PA1132 – Uncharacterized protein, Pseudomonas aeruginosa [Q9I4K3]

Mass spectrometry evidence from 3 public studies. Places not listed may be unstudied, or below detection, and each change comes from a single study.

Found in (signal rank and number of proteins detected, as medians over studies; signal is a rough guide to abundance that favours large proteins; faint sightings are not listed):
- cultured cells  rank 2500 of 4100 (1 study)

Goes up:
- carbenicillin (4 h) vs untreated 4 h control [Pseudomonas aeruginosa clinical isolate LESB58 grown in cation-adjusted Mueller-Hinton broth]: 3.2-fold (n=4)
- piperacillin (4 h) vs untreated 4 h control [Pseudomonas aeruginosa clinical isolate LESB58 grown in cation-adjusted Mueller-Hinton broth]: 2-fold (n=4)
- oxaborole-resistant mutant 7 vs wild type [Pseudomonas aeruginosa cultured in LB medium to early stationary phase]: 1.6-fold (n=4)